**TGGT1_297060, Phosphoglycerate mutase in Toxoplasma gondii**

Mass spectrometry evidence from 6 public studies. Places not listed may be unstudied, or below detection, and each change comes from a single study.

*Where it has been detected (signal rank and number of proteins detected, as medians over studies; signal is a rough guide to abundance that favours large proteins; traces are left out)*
- cultured cells | no. 100 of 2600 (1 study)
- tachyzoites | no. 170 of 4400 (3 studies, 110 to 260)

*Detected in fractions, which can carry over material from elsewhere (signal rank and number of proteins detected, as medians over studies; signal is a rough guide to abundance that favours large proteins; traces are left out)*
- tachyzoites, vesicle-depleted supernatant | no. 69 of 510 (1 study)
- tachyzoites, secreted proteins | no. 85 of 610 (1 study)

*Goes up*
- Toxoplasma gondii infection vs uninfected, in cultured human cells: quantified only in infected (n=6)